**Transforming growth factor beta receptor type 3 (TGFBR3), Macaca mulatta**

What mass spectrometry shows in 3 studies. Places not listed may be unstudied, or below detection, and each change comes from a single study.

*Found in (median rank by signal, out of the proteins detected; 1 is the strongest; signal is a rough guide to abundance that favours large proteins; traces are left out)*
* cerebrospinal fluid — #360 of 750 (1 study)
* adrenal gland — #2400 of 7100 (1 study)
* pituitary gland — #3000 of 7200 (1 study)
* ovary — #2400 of 4400 (1 study)
* lung — #3900 of 6200 (1 study)
* fallopian tube — #4000 of 6400 (1 study)

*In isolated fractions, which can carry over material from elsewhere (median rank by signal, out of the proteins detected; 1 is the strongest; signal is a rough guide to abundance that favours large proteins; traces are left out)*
* amniotic fluid, depleted of abundant proteins — #180 of 1300 (1 study)

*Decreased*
* gestation day 110 vs day 85 — albumin-depleted amniotic fluid from pregnant rhesus macaques — 1.4x (n=7)
* gestation day 135 vs day 85 — albumin-depleted amniotic fluid from pregnant rhesus macaques — 1.8x (n=7)